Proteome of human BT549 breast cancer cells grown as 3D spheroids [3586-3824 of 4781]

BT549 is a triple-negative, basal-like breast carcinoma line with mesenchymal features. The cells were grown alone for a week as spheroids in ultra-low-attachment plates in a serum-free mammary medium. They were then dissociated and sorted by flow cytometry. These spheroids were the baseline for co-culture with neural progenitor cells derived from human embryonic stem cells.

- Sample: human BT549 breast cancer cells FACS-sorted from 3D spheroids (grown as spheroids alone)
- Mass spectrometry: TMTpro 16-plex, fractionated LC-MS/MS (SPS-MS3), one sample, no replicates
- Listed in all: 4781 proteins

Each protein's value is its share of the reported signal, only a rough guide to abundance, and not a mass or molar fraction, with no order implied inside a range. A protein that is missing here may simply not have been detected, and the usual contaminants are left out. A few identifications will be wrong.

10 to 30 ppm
Angio-associated migratory cell protein (AAMP) [Q13685]; Malonate--CoA ligase ACSF3, mitochondrial (ACSF3) [Q4G176]; Acyl-CoA synthetase short-chain family member 3, mitochondrial (ACSS3) [Q9H6R3]; Beta-centractin (ACTR1B) [P42025]; Protein ELYS (AHCTF1) [Q8WYP5]; Ankyrin repeat and MYND domain-containing protein 2 (ANKMY2) [Q8IV38]; Ankyrin repeat and SAM domain-containing protein 1A (ANKS1A) [Q92625]; Amyloid-beta A4 precursor protein-binding family A member 3 (APBA3) [O96018]; DCC-interacting protein 13-beta (APPL2) [Q8NEU8]; Rho guanine nucleotide exchange factor 17 (ARHGEF17) [Q96PE2]; Rho guanine nucleotide exchange factor 18 (ARHGEF18) [Q6ZSZ5]; PRA1 family protein 3 (ARL6IP5) [O75915]; Arginyl-tRNA--protein transferase 1 (ATE1) [O95260]; Autophagy-related protein 13 (ATG13) [O75143]; Methylglutaconyl-CoA hydratase, mitochondrial (AUH) [Q13825]; Pre-mRNA-splicing factor SPF27 (BCAS2) [O75934]; Bcl-2-like protein 1 (BCL2L1) [Q07817]; Biogenesis of lysosome-related organelles complex 1 subunit 1 (BLOC1S1) [P78537]; Biogenesis of lysosome-related organelles complex 1 subunit 3 (BLOC1S3) [Q6QNY0].
Protein bassoon (BSN) [Q9UPA5]; Biotinidase (BTD) [P43251]; UPF0235 protein C15orf40 (C15orf40) [Q8WUR7]; Uncharacterized protein C1orf198 (C1orf198) [Q9H425]; Ashwin (C2orf49) [Q9BVC5]; UPF0488 protein C8orf33 (C8orf33) [Q9H7E9]; Calcium-binding protein 39-like (CAB39L) [Q9H9S4]; Protein CASC3 (CASC3) [O15234]; Coiled-coil domain-containing protein 117 (CCDC117) [Q8IWD4]; Coiled-coil domain-containing protein 97 (CCDC97) [Q96F63]; Cell division cycle protein 23 homolog (CDC23) [Q9UJX2]; Pre-mRNA-processing factor 17 (CDC40) [O60508]; Cadherin-2 (CDH2) [P19022]; Centromere protein C (CENPC) [Q03188]; Cytosolic iron-sulfur assembly component 3 (CIAO3) [Q9H6Q4]; H(+)/Cl(-) exchange transporter 7 (CLCN7) [P51798]; Metal transporter CNNM3 (CNNM3) [Q8NE01]; CCR4-NOT transcription complex subunit 2 (CNOT2) [Q9NZN8]; CCR4-NOT transcription complex subunit 6-like (CNOT6L) [Q96LI5].
CCR4-NOT transcription complex subunit 7 (CNOT7) [Q9UIV1]; Conserved oligomeric Golgi complex subunit 4 (COG4) [Q9H9E3]; Cytokine receptor-like factor 3 (CRLF3) [Q8IUI8]; Very large A-kinase anchor protein (CRYBG3) [Q68DQ2]; Transcriptional repressor CTCF (CTCF) [P49711]; Collagen triple helix repeat-containing protein 1 (CTHRC1) [Q96CG8]; Cytoplasmic tRNA 2-thiolation protein 2 (CTU2) [Q2VPK5]; Cytohesin-2 (CYTH2) [Q99418]; DCN1-like protein 4 (DCUN1D4) [Q92564]; Probable ATP-dependent RNA helicase DDX52 (DDX52) [Q9Y2R4]; Probable ATP-dependent RNA helicase DHX35 (DHX35) [Q9H5Z1]; Protein diaphanous homolog 2 (DIAPH2) [O60879]; Protein diaphanous homolog 3 (DIAPH3) [Q9NSV4]; Disks large homolog 3 (DLG3) [Q92796]; DnaJ homolog subfamily C member 17 (DNAJC17) [Q9NVM6]; Dedicator of cytokinesis protein 6 (DOCK6) [Q96HP0]; Kinetochore-associated protein DSN1 homolog (DSN1) [Q9H410]; tRNA-dihydrouridine(20) synthase [NAD(P)+]-like (DUS2) [Q9NX74]; Protein ecdysoneless homolog (ECD) [O95905].
EH domain-binding protein 1 (EHBP1) [Q8NDI1]; Eukaryotic translation initiation factor 2D (EIF2D) [P41214]; BRCA2-interacting transcriptional repressor EMSY (EMSY) [Q7Z589]; Nucleoside diphosphate phosphatase ENTPD5 (ENTPD5) [O75356]; GTPase Era, mitochondrial (ERAL1) [O75616]; Electron transfer flavoprotein-ubiquinone oxidoreductase, mitochondrial (ETFDH) [Q16134]; Exosome complex component MTR3 (EXOSC6) [Q5RKV6]; Tissue factor (F3) [P13726]; Fumarylacetoacetase (FAH) [P16930]; Fas apoptotic inhibitory molecule 1 (FAIM) [Q9NVQ4]; F-BAR and double SH3 domains protein 1 (FCHSD1) [Q86WN1]; Ferrochelatase, mitochondrial (FECH) [P22830]; Formin-like protein 1 (FMNL1) [O95466]; Protein FRA10AC1 (FRA10AC1) [Q70Z53]; tRNA (cytidine(32)/guanosine(34)-2'-O)-methyltransferase (FTSJ1) [Q9UET6]; GRIP and coiled-coil domain-containing protein 1 (GCC1) [Q96CN9]; Intron Large complex component GCFC2 (GCFC2) [P16383]; Glutamate--cysteine ligase regulatory subunit (GCLM) [P48507]; Glucose-induced degradation protein 4 homolog (GID4) [Q8IVV7].
Glutaredoxin-related protein 5, mitochondrial (GLRX5) [Q86SX6]; Glycolipid transfer protein (GLTP) [Q9NZD2]; Guanine nucleotide-binding protein subunit alpha-11 (GNA11) [P29992]; Guanine nucleotide-binding protein G(I)/G(S)/G(O) subunit gamma-12 (GNG12) [Q9UBI6]; Golgi integral membrane protein 4 (GOLIM4) [O00461]; G patch domain-containing protein 4 (GPATCH4) [Q5T3I0]; G-protein coupled receptor family C group 5 member C (GPRC5C) [Q9NQ84]; Glutathione S-transferase Mu 1 (GSTM1) [P09488]; General transcription factor IIH subunit 2 (GTF2H2) [Q13888]; 2-hydroxyacyl-CoA lyase 1 (HACL1) [Q9UJ83]; HAUS augmin-like complex subunit 5 (HAUS5) [O94927]; HCG1984214, isoform CRA_a (hCG_1984214) [I3L0E3]; High mobility group nucleosome-binding domain-containing protein 5 (HMGN5) [P82970]; Heme oxygenase 1 (HMOX1) [P09601]; Homer protein homolog 1 (HOMER1) [Q86YM7]; Interferon-induced helicase C domain-containing protein 1 (IFIH1) [Q9BYX4]; Intraflagellar transport protein 81 homolog (IFT81) [Q8WYA0]; Immunoglobulin superfamily member 8 (IGSF8) [Q969P0]; Inositol monophosphatase 2 (IMPA2) [O14732].
Inositol polyphosphate 1-phosphatase (INPP1) [P49441]; Integrator complex subunit 7 (INTS7) [Q9NVH2]; Iron-sulfur cluster assembly enzyme ISCU (ISCU) [Q9H1K1]; Inositol 1,4,5-trisphosphate-gated calcium channel ITPR3 (ITPR3) [Q14573]; Histone acetyltransferase KAT7 (KAT7) [O95251]; Potassium channel subfamily K member 1 (KCNK1) [Q5T5E6]; BTB/POZ domain-containing protein KCTD15 (KCTD15) [Q96SI1]; Lysine-specific histone demethylase 2 (KDM1B) [Q8NB78]; Lysine-specific demethylase 4B (KDM4B) [O94953]; Kinesin-like protein KIF3A (KIF3A) [Q9Y496]; Outer kinetochore KNL1 complex subunit KNL1 (KNL1) [Q8NG31]; Endoribonuclease LACTB2 (LACTB2) [Q53H82]; Lysosomal-associated transmembrane protein 4B (LAPTM4B) [Q86VI4]; Lipid droplet assembly factor 1 (LDAF1) [Q96B96]; Galectin-8 (LGALS8) [O00214]; Legumain (LGMN) [Q99538]; Protein lin-7 homolog C (LIN7C) [Q9NUP9]; Lysosomal acid lipase/cholesteryl ester hydrolase (LIPA) [P38571]; Protein LLP homolog (LLPH) [Q9BRT6].
Lysosomal cobalamin transport escort protein LMBD1 (LMBRD1) [Q9NUN5]; Leucine-rich repeat-containing protein 57 (LRRC57) [Q8N9N7]; U6 snRNA-associated Sm-like protein LSm8 (LSM8) [O95777]; Acyl-protein thioesterase 2 (LYPLA2) [O95372]; LYR motif-containing protein 4 (LYRM4) [Q9HD34]; MAP kinase-activating death domain protein (MADD) [Q8WXG6]; MAP7 domain-containing protein 1 (MAP7D1) [Q3KQU3]; MAP kinase-activated protein kinase 3 (MAPKAPK3) [Q16644]; MAP/microtubule affinity-regulating kinase 3 (MARK3) [P27448]; Protein max (MAX) [P61244]; Enoyl-[acyl-carrier-protein] reductase, mitochondrial (MECR) [Q9BV79]; Mediator of RNA polymerase II transcription subunit 20 (MED20) [Q9H944]; Mortality factor 4-like protein 2 (MORF4L2) [Q15014]; MAGUK p55 subfamily member 2 (MPP2) [Q14168]; MAGUK p55 subfamily member 7 (MPP7) [Q5T2T1]; Methylthioribose-1-phosphate isomerase (MRI1) [Q9BV20]; Maestro heat-like repeat-containing protein family member 1 (MROH1) [Q8NDA8]; Large ribosomal subunit protein uL3m (MRPL3) [P09001]; Large ribosomal subunit protein mL43 (MRPL43) [Q8N983].
Small ribosomal subunit protein uS10m (MRPS10) [P82664]; Small ribosomal subunit protein uS3m (MRPS24) [Q96EL2]; Myotrophin (MTPN) [P58546]; Unconventional myosin-Vc (MYO5C) [Q9NQX4]; N-alpha-acetyltransferase 20 (NAA20) [P61599]; SOSS complex subunit B1 (NABP2) [Q9BQ15]; Nuclear transcription factor Y subunit gamma (NFYC) [Q13952]; Peptide-N(4)-(N-acetyl-beta-glucosaminyl)asparagine amidase (NGLY1) [Q96IV0]; NF-kappa-B-repressing factor (NKRF) [O15226]; Nucleoside diphosphate kinase 3 (NME3) [Q13232]; Nucleolar complex protein 3 homolog (NOC3L) [Q8WTT2]; N-terminal Xaa-Pro-Lys N-methyltransferase 1 (NTMT1) [Q9BV86]; Cytosolic Fe-S cluster assembly factor NUBP2 (NUBP2) [Q9Y5Y2]; Obscurin (OBSCN) [Q5VST9]; OTU domain-containing protein 4 (OTUD4) [Q01804]; Ubiquitin thioesterase otulin (OTULIN) [Q96BN8]; Protein kinase C and casein kinase substrate in neurons protein 1 (PACSIN1) [Q9BY11]; Protein mono-ADP-ribosyltransferase PARP10 (PARP10) [Q53GL7]; Phosphatidylcholine transfer protein (PCTP) [Q9UKL6].
Prenylcysteine oxidase 1 (PCYOX1) [Q9UHG3]; Prenylcysteine oxidase 1-like (PCYOX1L) [Q8NBM8]; 3-phosphoinositide-dependent protein kinase 1 (PDPK1) [O15530]; Prefoldin subunit 4 (PFDN4) [Q9NQP4]; 6-phosphofructo-2-kinase/fructose-2,6-bisphosphatase 2 (PFKFB2) [O60825]; 6-phosphofructo-2-kinase/fructose-2,6-bisphosphatase 3 (PFKFB3) [Q16875]; Lysine-specific demethylase PHF2 (PHF2) [O75151]; Phosphatidylinositol 4-kinase type 2-alpha (PI4K2A) [Q9BTU6]; Serine/threonine-protein kinase PLK1 (PLK1) [P53350]; DNA polymerase epsilon catalytic subunit A (POLE) [Q07864]; DNA-directed RNA polymerase III subunit RPC1 (POLR3A) [O14802]; Ribonuclease P protein subunit p20 (POP7) [O75817]; Periostin (POSTN) [Q15063]; Peptidyl-prolyl cis-trans isomerase-like 3 (PPIL3) [Q9H2H8]; Protoporphyrinogen oxidase (PPOX) [P50336]; Protein phosphatase 1 regulatory subunit 21 (PPP1R21) [Q6ZMI0]; 5'-AMP-activated protein kinase subunit beta-2 (PRKAB2) [O43741]; PRKR-interacting protein 1 (PRKRIP1) [Q9H875]; Pre-mRNA-splicing factor 18 (PRPF18) [Q99633].
Pumilio homolog 2 (PUM2) [Q8TB72]; Sulfhydryl oxidase 1 (QSOX1) [O00391]; RalA-binding protein 1 (RALBP1) [Q15311]; Probable RNA-binding protein 23 (RBM23) [Q86U06]; RNA-binding protein with multiple splicing (RBPMS) [Q93062]; Riboflavin kinase (RFK) [Q969G6]; Ribonuclease H2 subunit A (RNASEH2A) [O75792]; Ribonuclease H2 subunit B (RNASEH2B) [Q5TBB1]; Ribonuclease T2 (RNASET2) [O00584]; Ribonuclease P protein subunit p25 (RPP25) [Q9BUL9]; RRP12-like protein (RRP12) [Q5JTH9]; Ribosome biogenesis regulatory protein homolog (RRS1) [Q15050]; Retrotransposon Gag-like protein 8C (RTL8C) [A6ZKI3]; Histone deacetylase complex subunit SAP30 (SAP30) [O75446]; Retinoid-inducible serine carboxypeptidase (SCPEP1) [Q9HB40]; SEC14-like protein 1 (SEC14L1) [Q92503]; Sentrin-specific protease 3 (SENP3) [Q9H4L4]; Selenide, water dikinase 2 (SEPHS2) [Q99611]; Septin-5 (SEPTIN5) [Q99719].
Glia-derived nexin (SERPINE2) [P07093]; Histone-lysine N-methyltransferase SETD1A (SETD1A) [O15047]; Nucleotide exchange factor SIL1 (SIL1) [Q9H173]; Spindle and kinetochore-associated protein 2 (SKA2) [Q8WVK7]; Schlafen family member 5 (SLFN5) [Q08AF3]; Mothers against decapentaplegic homolog 2 (SMAD2) [Q15796]; Mothers against decapentaplegic homolog 4 (SMAD4) [Q13485]; SWI/SNF-related matrix-associated actin-dependent regulator of chromatin subfamily A member 2 (SMARCA2) [P51531]; Smoothelin (SMTN) [P53814]; Protein-lysine N-trimethyltransferase SMYD5 (SMYD5) [Q6GMV2]; Kunitz-type protease inhibitor 2 (SPINT2) [O43291]; SRSF protein kinase 2 (SRPK2) [P78362]; Syntaxin-7 (STX7) [O15400]; Syncoilin (SYNC) [Q9H7C4]; Transcription initiation factor TFIID subunit 5 (TAF5) [Q15542]; Transport and Golgi organization protein 6 homolog (TANGO6) [Q9C0B7]; Transforming growth factor beta-1-induced transcript 1 protein (TGFB1I1) [O43294]; Probable tRNA(His) guanylyltransferase (THG1L) [Q9NWX6]; Mitochondrial import inner membrane translocase subunit TIM50 (TIMM50) [Q3ZCQ8].
Metalloproteinase inhibitor 1 (TIMP1) [P01033]; Translation machinery-associated protein 16 (TMA16) [Q96EY4]; Transmembrane emp24 domain-containing protein 4 (TMED4) [Q7Z7H5]; Protein TMED8 (TMED8) [Q6PL24]; Activated CDC42 kinase 1 (TNK2) [Q07912]; TOX high mobility group box family member 4 (TOX4) [O94842]; Thiopurine S-methyltransferase (TPMT) [P51580]; EKC/KEOPS complex subunit TPRKB (TPRKB) [Q9Y3C4]; Activating signal cointegrator 1 (TRIP4) [Q15650]; tRNA (guanine(27)-N(2))-dimethyltransferase (TRMT1L) [Q7Z2T5]; tRNA-splicing endonuclease subunit Sen54 (TSEN54) [Q7Z6J9]; Pre-rRNA-processing protein TSR2 homolog (TSR2) [Q969E8]; Tetratricopeptide repeat protein 39C (TTC39C) [Q8N584]; Tubulin--tyrosine ligase (TTL) [Q8NG68]; Ubiquitin-associated and SH3 domain-containing protein B (UBASH3B) [Q8TF42]; E3 ubiquitin-protein ligase UBR1 (UBR1) [Q8IWV7]; Netrin receptor UNC5D (UNC5D) [Q6UXZ4]; UV-stimulated scaffold protein A (UVSSA) [Q2YD98]; von Hippel-Lindau disease tumor suppressor (VHL) [P40337].
Intermembrane lipid transfer protein VPS13A (VPS13A) [Q96RL7]; Intermembrane lipid transfer protein VPS13D (VPS13D) [Q5THJ4]; WD repeat, SAM and U-box domain-containing protein 1 (WDSUB1) [Q8N9V3]; Xaa-Pro aminopeptidase 3 (XPNPEP3) [Q9NQH7]; Exportin-4 (XPO4) [Q9C0E2]; Xylosyltransferase 2 (XYLT2) [B4DT06]; 3'-5' RNA helicase YTHDC2 (YTHDC2) [Q9H6S0]; AN1-type zinc finger protein 1 (ZFAND1) [Q8TCF1]; Zinc finger MIZ domain-containing protein 1 (ZMIZ1) [Q9ULJ6]; Zinc finger protein 830 (ZNF830) [Q96NB3]; Protein zwilch homolog (ZWILCH) [Q9H900].